Drosophila melanogaster CG3209-RA (CG3209, isoform E) [A0A0B4LHH1]

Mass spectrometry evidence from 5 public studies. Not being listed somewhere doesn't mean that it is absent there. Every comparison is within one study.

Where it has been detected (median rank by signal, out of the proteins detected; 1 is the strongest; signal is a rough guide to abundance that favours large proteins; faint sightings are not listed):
S2R+ cells: rank 1100 of 4200 (1 study)
midgut: rank 990 of 2400 (1 study)
head: rank 2800 of 5300 (1 study)

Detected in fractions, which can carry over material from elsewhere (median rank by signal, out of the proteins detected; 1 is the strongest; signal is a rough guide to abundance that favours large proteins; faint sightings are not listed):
S2 cells, lipid droplets: rank 160 of 4100 (1 study)
L2-4 cells, membranes: rank 900 of 3900 (1 study)
L2-4 cells, soluble nuclear extract: rank 1000 of 3800 (1 study)